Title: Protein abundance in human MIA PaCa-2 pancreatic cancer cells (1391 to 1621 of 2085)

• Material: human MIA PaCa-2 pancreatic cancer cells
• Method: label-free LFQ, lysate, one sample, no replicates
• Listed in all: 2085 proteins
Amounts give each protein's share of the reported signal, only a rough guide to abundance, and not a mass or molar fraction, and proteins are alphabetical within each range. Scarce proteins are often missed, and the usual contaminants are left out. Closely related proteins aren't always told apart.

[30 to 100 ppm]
ABCF1 (ATP-binding cassette sub-family F member 1); ACSF2 (Medium-chain acyl-CoA ligase ACSF2, mitochondrial); ACSL4 (Long-chain-fatty-acid--CoA ligase 4); AFG3L2 (Mitochondrial inner membrane m-AAA protease component AFG3L2); AK1/AK5 (Adenylate kinase isoenzyme 1); AK4 (Adenylate kinase 4, mitochondrial); AKR7A2 (Aflatoxin B1 aldehyde reductase member 2); ANKFY1 (Rabankyrin-5); AP1B1 (AP-1 complex subunit beta-1); ARHGAP17/ARHGAP44 (Rho GTPase-activating protein 17); ARL1 (ADP-ribosylation factor-like protein 1); ARL8B (ADP-ribosylation factor-like protein 8B); ARPC1A (Actin-related protein 2/3 complex subunit 1A); ATP5MF (ATP synthase F(0) complex subunit f, mitochondrial); ATP6V1E1/ATP6V1E2 (V-type proton ATPase subunit E 1); ATP6V1G1/ATP6V1G2 (V-type proton ATPase subunit G 1); ATP6V1H (V-type proton ATPase subunit H); BAG6 (Large proline-rich protein BAG6); BAIAP2 (BAR/IMD domain-containing adapter protein 2); BIN1 (Myc box-dependent-interacting protein 1); BMS1 (Ribosome biogenesis protein BMS1 homolog); BPNT1 (3'(2'),5'-bisphosphate nucleotidase 1); BTF3L4 (Transcription factor BTF3 homolog 4); BUD31 (Protein BUD31 homolog); C4A/C4B (Complement C4-A); CAB39/CAB39L (Calcium-binding protein 39); CASP8 (Caspase-8).
CBFB (Core-binding factor subunit beta); CBX1 (Chromobox protein homolog 1); CD47 (Leukocyte surface antigen CD47); CDC5L (Cell division cycle 5-like protein); CDK11B/CDK11A (Cyclin-dependent kinase 11B); CDK2 (Cyclin-dependent kinase 2); CDKN2AIPNL (CDKN2AIP N-terminal-like protein); CHD4/CHD5/CHD3 (Chromodomain-helicase-DNA-binding protein 4); CHMP1B (Charged multivesicular body protein 1b); CLINT1 (Clathrin interactor 1); CLNS1A (Methylosome subunit pICln); CMBL (Carboxymethylenebutenolidase homolog); CNP (2',3'-cyclic-nucleotide 3'-phosphodiesterase); CPT1A (Carnitine O-palmitoyltransferase 1, liver isoform); CTSA (Lysosomal protective protein); CTSL (Procathepsin L); CUL1 (Cullin-1); CUL2 (Cullin-2); CWC15 (Spliceosome-associated protein CWC15 homolog); CYB5B (Cytochrome b5 type B); CYB5R2 (NADH-cytochrome b5 reductase 2); CYB5R3 (NADH-cytochrome b5 reductase 3); DCK (Deoxycytidine kinase); DCTN3 (Dynactin subunit 3); DDX47 (Probable ATP-dependent RNA helicase DDX47); DIS3 (Exosome complex exonuclease RRP44); DNAJB11 (DnaJ homolog subfamily B member 11).
DNAJC13 (DnaJ homolog subfamily C member 13); DPP9 (Dipeptidyl peptidase 9); DPYSL3 (Dihydropyrimidinase-related protein 3); DYNLT1 (Dynein light chain Tctex-type 1); EIF2B1 (Translation initiation factor eIF2B subunit alpha); EML4 (Echinoderm microtubule-associated protein-like 4); ENOPH1 (Enolase-phosphatase E1); ESYT1 (Extended synaptotagmin-1); ETHE1 (Persulfide dioxygenase ETHE1, mitochondrial); EXOSC2 (Exosome complex component RRP4); EXOSC7 (Exosome complex component RRP42); FERMT2 (Fermitin family homolog 2); FKBP2 (Peptidyl-prolyl cis-trans isomerase FKBP2); GALE (UDP-glucose 4-epimerase); GAR1 (H/ACA ribonucleoprotein complex subunit 1); GCSH (Glycine cleavage system H protein, mitochondrial); GLG1 (Golgi apparatus protein 1); GNG5 (Guanine nucleotide-binding protein G(I)/G(S)/G(O) subunit gamma-5); GNS (N-acetylglucosamine-6-sulfatase); GOT1 (Aspartate aminotransferase, cytoplasmic); GRWD1 (Glutamate-rich WD repeat-containing protein 1); GTF2F1 (General transcription factor IIF subunit 1); H2AC21 (Histone H2A type 2-B); HCCS (Holocytochrome c-type synthase); HDAC2 (Histone deacetylase 2); HEATR1 (HEAT repeat-containing protein 1); HEXA (Beta-hexosaminidase subunit alpha).
HGS (Hepatocyte growth factor-regulated tyrosine kinase substrate); HIGD1A (HIG1 domain family member 1A, mitochondrial); HMBS (Porphobilinogen deaminase); HP1BP3 (Heterochromatin protein 1-binding protein 3); HSD17B12 (Very-long-chain 3-oxoacyl-CoA reductase); HSPBP1 (Hsp70-binding protein 1); IDH3B (Isocitrate dehydrogenase [NAD] subunit beta, mitochondrial); IMPA1 (Inositol monophosphatase 1); IST1 (IST1 homolog); IVD (Isovaleryl-CoA dehydrogenase, mitochondrial); LAMC2 (Laminin subunit gamma-2); LANCL1 (Glutathione S-transferase LANCL1); LARP1/LARP1B (La-related protein 1); LARP4B (La-related protein 4B); LSM12 (Protein LSM12); LSM2 (U6 snRNA-associated Sm-like protein LSm2); LSM4 (U6 snRNA-associated Sm-like protein LSm4); LUC7L3 (Luc7-like protein 3); LYAR (Cell growth-regulating nucleolar protein); M6PR (Cation-dependent mannose-6-phosphate receptor); MAP2K2 (Dual specificity mitogen-activated protein kinase kinase 2); MCCC2 (Methylcrotonoyl-CoA carboxylase beta chain, mitochondrial); MCTS1 (Malignant T-cell-amplified sequence 1); ME3 (NADP-dependent malic enzyme, mitochondrial); MICOS13 (MICOS complex subunit MIC13); MRPL15 (Large ribosomal subunit protein uL15m); MRPL43 (Large ribosomal subunit protein mL43).
MRPS22 (Small ribosomal subunit protein mS22); MRPS23 (Small ribosomal subunit protein mS23); MRRF (Ribosome-recycling factor, mitochondrial); MTA2 (Metastasis-associated protein MTA2); MTHFD1L (Monofunctional C1-tetrahydrofolate synthase, mitochondrial); MTREX (Exosome RNA helicase MTR4); MTX2 (Metaxin-2); NAA10 (N-alpha-acetyltransferase 10); NAE1 (NEDD8-activating enzyme E1 regulatory subunit); NAXE (NAD(P)H-hydrate epimerase); NDUFA8 (NADH dehydrogenase [ubiquinone] 1 alpha subcomplex subunit 8); NDUFB10 (NADH dehydrogenase [ubiquinone] 1 beta subcomplex subunit 10); NDUFS5 (NADH dehydrogenase [ubiquinone] iron-sulfur protein 5); NDUFS8 (NADH dehydrogenase [ubiquinone] iron-sulfur protein 8, mitochondrial); NDUFV2 (NADH dehydrogenase [ubiquinone] flavoprotein 2, mitochondrial); NEK7/NEK6 (Serine/threonine-protein kinase Nek7); NHP2 (H/ACA ribonucleoprotein complex subunit 2); NLN (Neurolysin, mitochondrial); NSF (Vesicle-fusing ATPase); NT5C2 (Cytosolic purine 5'-nucleotidase); NTMT1 (N-terminal Xaa-Pro-Lys N-methyltransferase 1); NUCB2 (Nucleobindin-2); NUCKS1 (Nuclear ubiquitous casein and cyclin-dependent kinase substrate 1); NUP153 (Nuclear pore complex protein Nup153); NUP205 (Nuclear pore complex protein Nup205); NUP37 (Nucleoporin Nup37); NUP50 (Nuclear pore complex protein Nup50).
NUP98 (Nuclear pore complex protein Nup98-Nup96); OCIAD1 (OCIA domain-containing protein 1); OSBP/OSBP2 (Oxysterol-binding protein 1); OSBPL3 (Oxysterol-binding protein-related protein 3); OTUD6B (Deubiquitinase OTUD6B); OXSR1 (Serine/threonine-protein kinase OSR1); PCID2 (PCI domain-containing protein 2); PDE12 (2',5'-phosphodiesterase 12); PES1 (Pescadillo homolog); PHLDB2 (Pleckstrin homology-like domain family B member 2); PIR (Pirin); PLAU (Urokinase-type plasminogen activator); PNN (Pinin); POLD1 (DNA polymerase delta catalytic subunit); POLE3 (DNA polymerase epsilon subunit 3); PPA2 (Inorganic pyrophosphatase 2, mitochondrial); PPAT (Amidophosphoribosyltransferase); PPIL1 (Peptidyl-prolyl cis-trans isomerase-like 1); PPP6C (Serine/threonine-protein phosphatase 6 catalytic subunit); PQBP1 (Polyglutamine-binding protein 1); PRPF31 (U4/U6 small nuclear ribonucleoprotein Prp31); PRSS23 (Serine protease 23); PSMG1 (Proteasome assembly chaperone 1); PSMG2 (Proteasome assembly chaperone 2); PSPH (Phosphoserine phosphatase); PTBP3/PTBP2 (Polypyrimidine tract-binding protein 3); PTCD3 (Small ribosomal subunit protein mS39).
PTGR2 (Prostaglandin reductase 2); PTPN1 (Tyrosine-protein phosphatase non-receptor type 1); PUM3 (Pumilio homolog 3); PURA (Transcriptional activator protein Pur-alpha); PYCARD (Apoptosis-associated speck-like protein containing a CARD); PYCR2 (Pyrroline-5-carboxylate reductase 2); RAB21 (Ras-related protein Rab-21); RAD21/RAD21L1 (Double-strand-break repair protein rad21 homolog); RAP1GDS1 (Rap1 GTPase-GDP dissociation stimulator 1); RAP2B (Ras-related protein Rap-2b); RBM25 (RNA-binding protein 25); RBMS2 (RNA-binding motif, single-stranded-interacting protein 2); RFC4 (Replication factor C subunit 4); RHOG/RHOJ/RHOQ (Rho-related GTP-binding protein RhoG); RNPS1 (RNA-binding protein with serine-rich domain 1); RO60 (RNA-binding protein RO60); RPF2 (Ribosome production factor 2 homolog); RPIA (Ribose-5-phosphate isomerase); RRAS (Ras-related protein R-Ras); RUFY1/RUFY3 (RUN and FYVE domain-containing protein 1); SEPHS1 (Selenide, water dikinase 1); SEPTIN10 (Septin-10); SERPINB1 (Leukocyte elastase inhibitor); SERPINB5 (Serpin B5); SERPINB9 (Serpin B9); SFXN3 (Sideroflexin-3); SH3GLB2 (Endophilin-B2).
SLC25A13 (Electrogenic aspartate/glutamate antiporter SLC25A13, mitochondrial); SLC38A2 (Sodium-coupled neutral amino acid symporter 2); SMARCA5 (SWI/SNF-related matrix-associated actin-dependent regulator of chromatin subfamily A member 5); SMNDC1 (Survival of motor neuron-related-splicing factor 30); SMU1 (WD40 repeat-containing protein SMU1); SNAP29 (Synaptosomal-associated protein 29); SOD2 (Superoxide dismutase [Mn], mitochondrial); SON (Protein SON); SPATS2L (SPATS2-like protein); SPTBN2 (Spectrin beta chain, non-erythrocytic 2); SRP54 (Signal recognition particle subunit SRP54); SRPRB (Signal recognition particle receptor subunit beta); SSR1 (Translocon-associated protein subunit alpha); STAM (Signal transducing adapter molecule 1); STAU2 (Double-stranded RNA-binding protein Staufen homolog 2); STK4 (Serine/threonine-protein kinase 4); STT3A (Dolichyl-diphosphooligosaccharide--protein glycosyltransferase subunit STT3A); STX7 (Syntaxin-7); SUMF2 (Inactive C-alpha-formylglycine-generating enzyme 2); TBC1D15 (TBC1 domain family member 15); TBRG4 (FAST kinase domain-containing protein 4); TICAM2/TMED7 (TIR domain-containing adapter molecule 2); TIGAR (Fructose-2,6-bisphosphatase TIGAR); TM9SF3 (Transmembrane 9 superfamily member 3); TMX1 (Thioredoxin-related transmembrane protein 1); TNPO3 (Transportin-3); TOMM5 (Mitochondrial import receptor subunit TOM5 homolog).
TOMM6 (Mitochondrial import receptor subunit TOM6 homolog); TOP1/TOP1MT (DNA topoisomerase 1); TRA2A (Transformer-2 protein homolog alpha); TRIP13 (Pachytene checkpoint protein 2 homolog); TSPO (Translocator protein); TUBG1/TUBG2 (Tubulin gamma-1 chain); UFD1 (Ubiquitin recognition factor in ER-associated degradation protein 1); UHRF1 (E3 ubiquitin-protein ligase UHRF1); UQCRQ (Cytochrome b-c1 complex subunit 8); USP10 (Ubiquitin carboxyl-terminal hydrolase 10); VPS4B/FIGNL1 (Vacuolar protein sorting-associated protein 4B); WDR43 (WD repeat-containing protein 43); WDR77 (Methylosome protein WDR77); XPO5 (Exportin-5); ZRANB2 (Zinc finger Ran-binding domain-containing protein 2).